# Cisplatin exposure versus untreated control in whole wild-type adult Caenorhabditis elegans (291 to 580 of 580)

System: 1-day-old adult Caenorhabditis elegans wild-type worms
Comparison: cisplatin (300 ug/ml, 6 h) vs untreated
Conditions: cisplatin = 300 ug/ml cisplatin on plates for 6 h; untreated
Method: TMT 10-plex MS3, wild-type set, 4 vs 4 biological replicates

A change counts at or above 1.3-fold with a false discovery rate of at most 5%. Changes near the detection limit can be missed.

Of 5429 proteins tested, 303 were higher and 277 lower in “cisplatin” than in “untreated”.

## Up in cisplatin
CYtochrome P450 family (cyp-31a2): 1.5x, q=0.003; Related to yeast Vacuolar Protein Sorting factor (vps-26): 1.5x, q=0.04; Small integral membrane protein 14 (smim-14): 1.5x, q=0.005; Ulp1 protease family, C-terminal catalytic domain containing protein (CELE_Y94H6A.10): 1.5x, q=0.0007; Methanethiol oxidase (CELE_Y37A1B.5): 1.5x, q=0.0002; Uncharacterized protein (CELE_R04D3.3): 1.5x, q=0.03; DUF4440 domain-containing protein (CELE_Y105C5B.5): 1.5x, q=0.01; Arginase (CELE_T21F4.1): 1.5x, q=0.0003; Glucosamine phosphate N-Acetyl transferase (gna-2): 1.5x, q=0.002; Peptide transporter family 2 (pept-2): 1.5x, q=0.004; Omega-3 fatty acid desaturase fat-1 (fat-1): 1.5x, q=0.0004; RNA_ligase domain-containing protein (CELE_ZK287.7): 1.5x, q=0.009; Prion-like-(Q/N-rich)-domain-bearing protein (pqn-22): 1.5x, q=0.0008; Sun domain-containing protein 1 (sun-1): 1.5x, q=0.05; C2H2-type domain-containing protein (CELE_D2030.7): 1.5x, q=0.0002; PUF (Pumilio/FBF) domain-containing (puf-3): 1.5x, q=0.02; Peptidase S1 domain-containing protein (CELE_F48E3.4): 1.5x, q=0.0001; Lipase_3 domain-containing protein (CELE_W06B4.1): 1.5x, q=0.03; Protein Phosphatase Four Regulatory subunit (ppfr-2): 1.5x, q=0.01; Transmembrane protein (CELE_F13D12.5): 1.5x, q=0.001; Farnesyl DiPhosphate Synthetase (fdps-1): 1.5x, q=0.004; Downstream Of DAF-16 (Regulated by DAF-16) (dod-24): 1.5x, q=0.03; DNA helicase (mcm-3): 1.5x, q=0.005; Serine/threonine-protein kinase sel-5 (sel-5): 1.5x, q=0.005; Proteasome subunit beta type-3 (pbs-3): 1.5x, q=0.01; DUF2040 domain-containing protein (suds-3): 1.5x, q=0.009; Serine or cysteine protease inhibitor (srp-1): 1.5x, q=0.006.
C3H1-type domain-containing protein (gla-3): 1.5x, q=0.01; RAB family (rab-30): 1.5x, q=0.006; SMN (Human Survival Motor Neuron gene) homolog (smn-1): 1.5x, q=0.03; Inosine/uridine-preferring nucleoside hydrolase domain-containing protein (CELE_F13H8.3): 1.5x, q=0.01; SXP/RAL-2 family protein Ani s 5-like cation-binding domain-containing protein (C42D4.1): 1.5x, q=0.008; DUF833-domain-containing protein (CELE_Y80D3A.9): 1.5x, q=0.0004; Abnormal cell migration protein 18-like fibronectin type I domain-containing protein (CELE_F25E2.2): 1.5x, q=0.003; Serine/threonine-protein kinase zyg-8 (zyg-8): 1.5x, q=0.0003; Protein patched homolog 1 (ptc-1): 1.5x, q=0.0002; Protein tost-1 (tost-1): 1.5x, q=0.003; 26S proteasome non-ATPase regulatory subunit 4 (rpn-10): 1.5x, q=0.0004; Outer kinetochore KNL1 complex subunit knl-1 (knl-1): 1.5x, q=0.002; Putative pyrroline-5-carboxylate reductase 4 (pycr-4): 1.5x, q=0.002; Probable phosphomannomutase (F52B11.2): 1.5x, q=0.02; TransThyretin-Related family domain (ttr-51): 1.5x, q=0.0003; Coiled-coil domain-containing protein (CELE_Y73E7A.1): 1.5x, q=0.0002; Nuclear protein localization protein 4 homolog 1 (npl-4.1): 1.5x, q=0.007; InCenP homolog (icp-1): 1.5x, q=0.02; Phosphatidic acid phosphatase type 2/haloperoxidase domain-containing protein (CELE_F53C3.13): 1.4x, q=0.01; Endoplasmic reticulum transmembrane protein (4D656): 1.4x, q=0.002; Cell death-related nuclease 2 (crn-2): 1.4x, q=0.05; Glycine Rich Secreted Protein (CELE_Y41E3.8): 1.4x, q=0.01; 32 kDa GBP (lec-2): 1.4x, q=0.01; DNA helicase (mcm-7): 1.4x, q=0.0001; Probable inactive acireductone dioxygenase 1 (T01D1.4): 1.4x, q=0.02; Probable 2-oxoadipate dehydrogenase complex component E1 homolog (ogdh-2): 1.4x, q=0.0004; G2/mitotic-specific cyclin-B1 (cyb-1): 1.4x, q=0.003.
Transmembrane protein (CELE_Y37H2A.14): 1.4x, q=0.002; Probable histone chaperone asf-1 (unc-85): 1.4x, q=0.03; AMP-Activated Kinase Beta subunit (aakb-2): 1.4x, q=0.0009; RNP (RRM RNA binding domain) containing (rnp-8): 1.4x, q=0.01; PUF (Pumilio/FBF) domain-containing (puf-11): 1.4x, q=0.02; Fungal lipase-type domain-containing protein (CELE_T21H3.1): 1.4x, q=0.0002; Chromosome Transmission Fidelity factor homolog (ctf-4): 1.4x, q=0.003; Transcription termination factor 2 (CELE_F54E12.2): 1.4x, q=0.0003; Probable aldehyde oxidase gad-3 (gad-3): 1.4x, q=0.0005; Cell death protein 4 (ced-4): 1.4x, q=0.01; Uncharacterized oxidoreductase F53C11.3 (decr-1.1): 1.4x, q=0.0001; Thymosin beta (tth-1): 1.4x, q=0.002; GlYcoGenin like (gyg-2): 1.4x, q=0.02; Spindle assembly abnormal protein 5 (sas-5): 1.4x, q=0.02; E3 ubiquitin-protein ligase hrd-like protein 1 (hrdl-1): 1.4x, q=0.02; Headcase N-terminal domain-containing protein (B0238.9): 1.4x, q=0.002; beta-ketoacyl-[acyl-carrier-protein] synthase I (CELE_F10G8.9): 1.4x, q=0.01; PyriDoXal Kinase homolog (pdxk-1): 1.4x, q=0.002; Eukaryotic translation initiation factor 4E-3 (ife-3): 1.4x, q=0.002; Transducer of Cdc42-dependent actin assembly protein 2 homolog (toca-2): 1.4x, q=0.01; SHSP domain-containing protein (CELE_Y55F3BR.6): 1.4x, q=0.0009; Chitinase-like protein C25A8.4 (cht-3): 1.4x, q=0.02; Thioredoxin domain-containing protein (C35B1.5): 1.4x, q=0.04; Movement protein (B0001.7): 1.4x, q=0.002; Downstream Of DAF-16 (Regulated by DAF-16) (dod-17): 1.4x, q=0.007; AAA+ ATPase domain-containing protein (CELE_F56F11.4): 1.4x, q=0.0009; Protein zwilch homolog (zwl-1): 1.4x, q=0.003.
E3 ubiquitin-protein ligase E3D (CELE_Y71H2AM.3): 1.4x, q=0.003; Coronin-7 (pod-1): 1.4x, q=0.002; Lipid Binding Protein (lbp-9): 1.4x, q=0.002; Transcription termination factor 2 (CELE_T23H2.3): 1.4x, q=0.0002; Uncharacterized protein (pgl-1): 1.4x, q=0.03; SUppressor of Tau pathology (sut-1): 1.4x, q=0.01; FCH domain Only (FCH stands for Fes/CIP4 homology domain) (fcho-1): 1.4x, q=0.001; Meiotic spindle formation protein mei-1 (mei-1): 1.4x, q=0.002; KH domain-containing protein akap-1 (akap-1): 1.4x, q=0.0002; Protein Skeletor (CELE_F20D1.3): 1.4x, q=0.002; Lin-5 (Five) Interacting protein (lfi-1): 1.4x, q=0.008; Worm AIF (Apoptosis inducing factor) Homolog (wah-1): 1.4x, q=0.03; Adenylyl cyclase-associated protein (cas-2): 1.4x, q=0.005; U6 snRNA-specific terminal uridylyltransferase (usip-1): 1.4x, q=0.05; MSH (MutS Homolog) family (msh-6): 1.4x, q=0.0003; FK506-binding protein 5-like (CELE_F56D5.6): 1.4x, q=0.002; CUB-like domain-containing protein (CELE_K08D8.6): 1.4x, q=0.002; Proline-rich protein PRCC (C39E9.11): 1.4x, q=0.03; DNA replication licensing factor mcm-4 (mcm-4): 1.4x, q=0.001; Non-muscle MYosin (nmy-2): 1.4x, q=0.01; V-type proton ATPase 116 kDa subunit a 2 (vha-5): 1.4x, q=0.003; Chitin-binding type-2 domain-containing protein (C39D10.7): 1.4x, q=0.003; UBA domain-containing protein (spe-48): 1.4x, q=0.03; Endoplasmic reticulum chaperone BiP homolog (hsp-4): 1.4x, q=0.01; Zinc phosphodiesterase ELAC protein 2 homolog (hoe-1): 1.4x, q=0.01; SUPpressor (sup-36): 1.4x, q=0.01; CoLlagen with Endostatin domain (cle-1): 1.4x, q=0.04.
DNaJ domain (Prokaryotic heat shock protein) (dnj-28): 1.4x, q=0.01; Germinal center kinase 1 (gck-1): 1.4x, q=0.0004; Galectin (lec-6): 1.4x, q=0.002; Protein pid-3 (pid-3): 1.4x, q=0.003; ANK_REP_REGION domain-containing protein (CELE_T07C4.3): 1.4x, q=0.001; C2H2-type domain-containing protein (CELE_W04D2.4): 1.4x, q=0.04; Heterodimeric GTPase Activating Protein subunit (hgap-2): 1.4x, q=0.02; ATP-dependent RNA helicase cgh-1 (cgh-1): 1.4x, q=0.0006; Enoyl-CoA Hydratase (ech-8): 1.4x, q=0.04; P-granule-associated protein deps-1 (deps-1): 1.4x, q=0.01; protein-disulfide reductase (CELE_R05H5.3): 1.3x, q=0.003; Kinesin Light Chain (klc-1): 1.3x, q=0.01; BPTI/Kunitz inhibitor domain-containing protein (CELE_K11D12.13): 1.3x, q=0.004; SUMO-activating enzyme subunit uba-2 (uba-2): 1.3x, q=0.002; Cytidine deaminase (cdd-2): 1.3x, q=0.001; DOMON domain-containing protein (C13B4.1): 1.3x, q=0.02; UDP-GlucuronosylTransferase (ugt-19): 1.3x, q=0.009; Probable UDP-N-acetylglucosamine pyrophosphorylase (C36A4.4): 1.3x, q=0.002; OOcyte Partner of Spe-11 (Oops-1) (C31H1.8): 1.3x, q=0.02; HoloCentric chromosome binding Protein (hcp-1): 1.3x, q=0.03; Cystatin cpi-2 (cpi-2): 1.3x, q=0.02; EPsiN (Endocytic protein) homolog (epn-1): 1.3x, q=0.03; Protein DDI1 homolog 1 (ddi-1): 1.3x, q=0.005; Proteasome subunit beta (pbs-7): 1.3x, q=0.0009; CHK kinase-like domain-containing protein (CELE_F49C12.7): 1.3x, q=0.008; CaDmium Responsive (cdr-2): 1.3x, q=0.05; Aurora/Ipl1 Related kinase (air-1): 1.3x, q=0.01.
Regulator of chromosome condensation (ran-3): 1.3x, q=0.05; TEP (ThiolEster containing Protein) (tep-1): 1.3x, q=0.02; Uncharacterized protein (CELE_Y4C6A.4): 1.3x, q=0.003; Glutamate--cysteine ligase (gcs-1): 1.3x, q=0.0005; FBA_2 domain-containing protein (CELE_Y45G5AM.3): 1.3x, q=0.03; Uncharacterized protein ZC262.2 (ZC262.2): 1.3x, q=0.01; Ras-related protein rab-39 (rab-39): 1.3x, q=0.04; Ubiquitin-conjugating enzyme E2 ubc-18 (ubc-18): 1.3x, q=0.04; Uncharacterized protein F44E2.8 (F44E2.8): 1.3x, q=0.03; Growth hormone-inducible transmembrane protein (CELE_K11H12.8): 1.3x, q=0.009; ACid Phosphatase family (acp-6): 1.3x, q=0.002; Putative aminopeptidase W07G4.4 (lap-2): 1.3x, q=0.01; Embryonic developmental protein tofu-6 (tofu-6): 1.3x, q=0.0007; Serine/threonine-protein kinase par-4 (par-4): 1.3x, q=0.02; CUB-like domain-containing protein (CELE_F53C11.1): 1.3x, q=0.04; Dual specificity mitogen-activated protein kinase kinase mek-1 (mek-1): 1.3x, q=0.02; Chloride channel CLIC-like protein 1 (ooc-3): 1.3x, q=0.02; Protein npp-24 (npp-24): 1.3x, q=0.008; Cysteine protease atg-4.1 (atg-4.1): 1.3x, q=0.003; Malate dehydrogenase (CELE_VF13D12L.3): 1.3x, q=0.001; Phorbol-ester/DAG-type domain-containing protein (CELE_F59A6.5): 1.3x, q=0.05; Ribonucleoside-diphosphate reductase large subunit (rnr-1): 1.3x, q=0.0004; UBX domain-containing protein 1 (ubxn-1): 1.3x, q=0.02.

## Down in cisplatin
Amino acid transporter transmembrane domain-containing protein (CELE_Y43F4B.7): 1.6x, q=0.02; Peptidase M14 carboxypeptidase A domain-containing protein (CELE_F02D8.4): 1.6x, q=0.006; CRAL-TRIO domain-containing protein (CELE_F18A11.2): 1.6x, q=0.01; SERPIN domain-containing protein (CELE_F44G3.7): 1.6x, q=0.03; DUF19 domain-containing protein (CELE_T02B11.3): 1.6x, q=0.002; Protein-tyrosine-phosphatase (CELE_F10G8.1): 1.6x, q=0.001; Actin interacting protein 3-like C-terminal domain-containing protein (CELE_Y71H2AM.15): 1.6x, q=0.0007; Uncharacterized RING finger protein C32D5.10 (C32D5.10): 1.6x, q=0.02; Cathepsin B-like cysteine proteinase 5 (cpr-5): 1.6x, q=0.02; Acyl-coenzyme A oxidase acox-1.4 (acox-1.4): 1.6x, q=0.007; Delta(5) fatty acid desaturase fat-4 (fat-4): 1.6x, q=0.01; SET (Trithorax/polycomb) domain containing (set-31): 1.6x, q=0.009; Acyl-coenzyme A oxidase acox-1.2 (acox-1.2): 1.6x, q=0.0005; EXOSome (Multiexonuclease complex) component (exos-4.2): 1.6x, q=0.02; Zinc Finger and Homeobox (zfh-2): 1.6x, q=0.01; PIS (Pax-2, IA-1/6, Smad-2 interacting protein) homolog (pis-1): 1.6x, q=0.004; FIP-RBD domain-containing protein (CELE_Y39F10B.1): 1.6x, q=0.04; Fatty Acid/Retinol binding protein (far-7): 1.6x, q=0.05; Nuclear hormone receptor family member nhr-69 (nhr-69): 1.6x, q=0.02; Fatty Acid CoA Synthetase family (acs-3): 1.6x, q=0.005; Transducer of Cdc42-dependent actin assembly protein 1 homolog (toca-1): 1.5x, q=0.01; Prolyl 4-hydroxylase subunit alpha-2 (phy-2): 1.5x, q=0.0002; Deoxyribonuclease-2 (nuc-1): 1.5x, q=0.004; Protein phosphatase 1 regulatory subunit (CELE_H18N23.2): 1.5x, q=0.001; Fatty Acid CoA Synthetase family (acs-16): 1.5x, q=0.004; Copper transport protein 86 (CELE_Y37H9A.1): 1.5x, q=0.0005; Peptidylprolyl isomerase (fkb-4): 1.5x, q=0.0003; DUF19 domain-containing protein (CELE_K10C2.8): 1.5x, q=0.003.
Putative aminopeptidase-2 (T16G12.1): 1.5x, q=0.04; Protein kinase C-like 1 (tpa-1): 1.5x, q=0.04; SAM (S-Adenosyl Methionine) Transporter (samt-1): 1.5x, q=0.02; SAC domain-containing protein (CELE_W09C5.7): 1.5x, q=0.0007; Tyrosine-protein phosphatase domain-containing protein (C43E11.5): 1.5x, q=0.02; N-acetylgalactosaminide beta-1,3-galactosyltransferase (CELE_W09D10.5): 1.5x, q=0.0004; Protein CLASP-1 (cls-1): 1.5x, q=0.03; ARID domain-containing protein (let-526): 1.5x, q=0.02; MADF domain transcription factor (madf-9): 1.5x, q=0.03; Ankyrin repeat-containing protein F37A4.4 (F37A4.4): 1.5x, q=0.02; Probable tyrosine-protein phosphatase pir-2 (pir-2): 1.5x, q=0.03; Prolyl 4-hydroxylase subunit alpha-1 (dpy-18): 1.5x, q=0.002; TransThyretin-Related family domain (CELE_K07A1.4): 1.5x, q=0.04; COLlagen (col-122): 1.5x, q=0.0006; Coiled-coil domain-containing protein (CELE_F32H2.7): 1.5x, q=0.04; Cadherin-related hmr-1 (hmr-1): 1.5x, q=0.0008; Putative nudix hydrolase 1 (ndx-1): 1.5x, q=0.004; Fibronectin type-III domain-containing protein (CELE_ZC374.2): 1.5x, q=0.03; Fe2OG dioxygenase domain-containing protein (CELE_Y51H7C.5): 1.5x, q=0.01; Peptidylprolyl isomerase (fkb-3): 1.5x, q=0.04; Uncharacterized protein (asd-2): 1.5x, q=0.0004; Leprecan-like alpha-helical domain-containing protein (CELE_Y73F8A.26): 1.5x, q=0.001; Golgin-84 (golg-5): 1.5x, q=0.01; Fatty Acid/Retinol binding protein (far-8): 1.5x, q=0.02; Multicopper oxidase (CELE_F21D5.3): 1.5x, q=0.005; Protein TolB (tag-10): 1.5x, q=0.001; Patterned Expression Site (pes-7): 1.5x, q=0.02; GM2 Activator Protein family member (C34E7.4): 1.5x, q=0.001.
ASH histone methyltransferase complex subunit (Drosophila absent, small or homeotic discs) (ash-2): 1.4x, q=0.008; CaDHerin family (cdh-12): 1.4x, q=0.01; Protein abhd-3.2 (abhd-3.2): 1.4x, q=0.02; C-type LECtin (clec-73): 1.4x, q=0.04; TPR_REGION domain-containing protein (CELE_T19A5.1): 1.4x, q=0.005; Solute carrier organic anion transporter family member (CELE_Y32F6B.1): 1.4x, q=0.007; Peroxidase mlt-7 (mlt-7): 1.4x, q=0.007; Protein cab-1 (cab-1): 1.4x, q=0.005; tRNA-dihydrouridine(16/17) synthase [NAD(P)(+)] (CELE_F36A2.2): 1.4x, q=0.02; DUF7596 domain-containing protein (C01B10.11): 1.4x, q=0.04; COLlagen (col-129): 1.4x, q=0.02; Protein kinase domain-containing protein (CELE_K09E4.1): 1.4x, q=0.03; Cyclopropane-fatty-acyl-phospholipid synthase (CELE_F13D12.9): 1.4x, q=0.006; Serine carboxypeptidase ctsa-1.2 (ctsa-1.2): 1.4x, q=0.05; Putative glucosylceramidase 1 (gba-1): 1.4x, q=0.01; Beta-glucuronidase (CELE_Y105E8B.9): 1.4x, q=0.003; Thymidylate kinase (dtmk-1): 1.4x, q=0.0005; NEPrilysin metallopeptidase family (nep-22): 1.4x, q=0.0003; Papain family cysteine protease (CELE_R09F10.1): 1.4x, q=0.002; UDP-GlucuronosylTransferase (ugt-1): 1.4x, q=0.0003; Ribonuclease T2 protein rnst-2 (rnst-2): 1.4x, q=0.002; Pyrroline-5-carboxylate reductase (CELE_M153.1): 1.4x, q=0.003; DUF389 domain membrane protein (CELE_K06A5.2): 1.4x, q=0.008; TPR_MLP1_2 domain-containing protein (CELE_Y39G10AR.11): 1.4x, q=0.01; Prominin-like protein (CELE_M28.9): 1.4x, q=0.007; BPTI/Kunitz inhibitor domain-containing protein (CELE_F22E12.1): 1.4x, q=0.006; MethylTransferase modifying glutamine (Q) (mtq-2): 1.4x, q=0.02; Glycosyltransferase 25 family member (CELE_D2045.9): 1.4x, q=0.03.
AAA+ ATPase domain-containing protein (C10G11.8): 1.4x, q=0.03; Uncharacterized protein byn-1 (byn-1): 1.4x, q=0.0002; THO Complex (Transcription factor/nuclear export) subunit (thoc-3): 1.4x, q=0.002; Secreted protein (CELE_T08B6.9): 1.4x, q=0.005; Probable cytochrome c 2.2 (cyc-2.2): 1.4x, q=0.0009; PHD finger-like domain-containing protein 5A (phf-5): 1.4x, q=0.04; Protein sleepless (CELE_K11H12.7): 1.4x, q=0.009; Intermediate filament protein ifp-1 (ifp-1): 1.4x, q=0.0003; Acid Alpha Glucosidase Relate (aagr-4): 1.4x, q=0.02; C3H1-type domain-containing protein (CELE_T23B5.3): 1.4x, q=0.04; Small-subunit processome (CELE_F27C1.6): 1.4x, q=0.02; Probable isocitrate dehydrogenase [NAD] subunit beta, mitochondrial (idhb-1): 1.4x, q=0.02; Putative ATP-dependent RNA helicase rha-2 (rha-2): 1.4x, q=0.001; Multifunctional protein pyr-1 (pyr-1): 1.4x, q=0.004; Sodium/potassium-transporting ATPase subunit alpha (catp-4): 1.4x, q=0.005; Nipped-B-like protein scc-2 (scc-2): 1.4x, q=0.001; Forkhead box protein O (daf-16): 1.4x, q=0.004; GEI-4 (Four) Interacting protein (gfi-1): 1.4x, q=0.003; Probable methionine synthase (metr-1): 1.4x, q=0.04; Probable splicing factor, arginine/serine-rich 4 (rsp-4): 1.3x, q=0.01; CRAL-TRIO domain-containing protein F28H7.8 (F28H7.8): 1.3x, q=0.008; Lipoprotein (CELE_Y43F8A.2): 1.3x, q=0.02; DeHydrogenases, Short chain (C55A6.7): 1.3x, q=0.04; D-3-phosphoglycerate dehydrogenase (C31C9.2): 1.3x, q=0.0003; Carboxypeptidase (CELE_K10C2.1): 1.3x, q=0.001; Putative glucosylceramidase 4 (gba-4): 1.3x, q=0.03; Innexin-17 (inx-17): 1.3x, q=0.02; L-threonine 3-dehydrogenase, mitochondrial (CELE_F08F3.4): 1.3x, q=0.03.
Tryptophan 2,3-dioxygenase (tdo-2): 1.3x, q=0.005; Germ layers disorganized gldi-3 (gldi-3): 1.3x, q=0.02; Saposin B-type domain-containing protein (CELE_Y106G6H.1): 1.3x, q=0.004; Sensitive to high expression protein 9, mitochondrial (C01H6.8): 1.3x, q=0.02; Intestinal acid phosphatase (pho-1): 1.3x, q=0.009; Probable protein disulfide-isomerase A4 (C14B9.2): 1.3x, q=0.0008; Long chain fatty acid elongase 1 (elo-1): 1.3x, q=0.0008; Protein patched homolog 3 (ptc-3): 1.3x, q=0.05; MiniBrain Kinase (Drosophila) homolog (mbk-2): 1.3x, q=0.03; Mitogen-activated protein kinase kinase kinase nsy-1 (nsy-1): 1.3x, q=0.04; Putative phospholipase B-like 3 (Y54F10AM.8): 1.3x, q=0.003; CRAL-TRIO domain-containing protein (CELE_F55D12.2): 1.3x, q=0.007; NucleOLar protein (nol-10): 1.3x, q=0.002; Brix domain-containing protein ZK795.3 (ZK795.3): 1.3x, q=0.02; Cytoplasmic polyadenylation element-binding protein 3 (cpb-3): 1.3x, q=0.05; Glutamate carboxypeptidase 2 homolog (gcp-2.1): 1.3x, q=0.001; Malate dehydrogenase (CELE_F36A2.3): 1.3x, q=0.002; Peptide transporter family 1 (pept-1): 1.3x, q=0.008; Serine carboxypeptidase ctsa-3.1 (ctsa-3.1): 1.3x, q=0.002; Leukocyte cell-derived chemotaxin-2 homolog (lect-2): 1.3x, q=0.03.